## XP_013839887 – isocitrate dehydrogenase in Sus scrofa

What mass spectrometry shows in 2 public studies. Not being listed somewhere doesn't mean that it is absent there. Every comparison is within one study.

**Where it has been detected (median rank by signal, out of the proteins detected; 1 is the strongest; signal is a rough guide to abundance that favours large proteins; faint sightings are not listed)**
  liver; rank 170 of 1500 (1 study)
  adenohypophysis; rank 860 of 2600 (1 study)

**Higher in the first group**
  liver of two-year-old female pigs; MIDY (mutant INS gene induced diabetes) vs wild type: 1.5-fold (n=4)